**PE 42:11**

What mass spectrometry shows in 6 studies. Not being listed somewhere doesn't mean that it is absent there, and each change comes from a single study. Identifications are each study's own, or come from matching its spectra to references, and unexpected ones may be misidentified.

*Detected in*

• retina (Mus musculus) — 2 studies
• skeletal muscle (Mus musculus) — 2 studies
• skeletal muscle (Danio rerio) — 1 study
• kidney (Mus musculus) — 1 study
• sciatic nerve (Mus musculus) — 1 study
• blood plasma (Mus musculus) — 1 study
• epididymal adipose tissue (Mus musculus) — 1 study
• liver (Mus musculus) — 1 study

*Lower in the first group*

• tibialis anterior muscle of mice | mdx/mTR vs wild type | 1.7-fold (n=6)